Arabidopsis thaliana At1g71750 Hypoxanthine-guanine phosphoribosyltransferase

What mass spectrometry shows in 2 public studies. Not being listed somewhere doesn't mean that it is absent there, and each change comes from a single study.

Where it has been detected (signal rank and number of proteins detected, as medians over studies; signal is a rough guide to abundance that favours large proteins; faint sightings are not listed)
• leaf epidermis — no. 2400 of 3700 (1 study)

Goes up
• Arabidopsis thaliana plants; nitrogen starvation vs control with nitrogen, in atg7 knockout: 2.4x (n=4)
• Arabidopsis thaliana plants; carbon starvation vs control with carbon, in atg8 nine-gene mutant: 1.6x (n=4)
• Arabidopsis thaliana plants; nitrogen starvation vs control with nitrogen, in atg8 nine-gene mutant: 2.1x (n=4)